== Toxoplasma gondii TGGT1_209720 – TMEM205-like domain-containing protein ==

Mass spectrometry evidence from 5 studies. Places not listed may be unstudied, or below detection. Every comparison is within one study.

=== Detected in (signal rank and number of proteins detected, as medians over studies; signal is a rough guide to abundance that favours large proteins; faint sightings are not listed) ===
- tachyzoites [rank 1100 of 4400 (3 studies, 780 to 1900)]
- cultured cells [rank 920 of 2600 (1 study)]

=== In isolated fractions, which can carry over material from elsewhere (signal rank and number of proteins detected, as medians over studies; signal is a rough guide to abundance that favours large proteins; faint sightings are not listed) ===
- tachyzoites, cytoskeleton [rank 140 of 980 (1 study)]